Plasmodium falciparum Secretory complex protein 61 gamma subunit (PF3D7_0210000) [O96183]

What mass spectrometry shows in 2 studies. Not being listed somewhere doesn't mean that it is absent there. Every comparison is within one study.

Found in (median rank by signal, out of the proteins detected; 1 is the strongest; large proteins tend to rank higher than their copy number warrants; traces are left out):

- cultured cells | no. 780 of 4200 (1 study)

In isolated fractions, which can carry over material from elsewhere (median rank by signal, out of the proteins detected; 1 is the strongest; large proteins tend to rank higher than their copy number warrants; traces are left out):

- gametocytes, 45-60% sucrose fraction | no. 400 of 1700 (1 study)
- gametocytes, 35-45% sucrose fraction | no. 500 of 1700 (1 study)